Glycoside hydrolase (RHTO_07427), Rhodotorula toruloides [M7WZ12]

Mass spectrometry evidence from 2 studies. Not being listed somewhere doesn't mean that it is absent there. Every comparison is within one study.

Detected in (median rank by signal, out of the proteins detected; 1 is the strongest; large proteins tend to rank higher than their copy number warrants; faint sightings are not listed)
cultured cells [#1100 of 3000 (2 studies, 970 to 1200)]

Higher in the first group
xylose vs glucose as sole carbon source [Rhodotorula toruloides CBS 14 cells grown in batch bioreactor cultures under nitrogen limitation]: 1.6-fold (n=3)
168 h late stationary phase vs 48 h exponential phase [Rhodotorula toruloides cells grown on xylose in batch bioreactors]: 1.6-fold (n=3)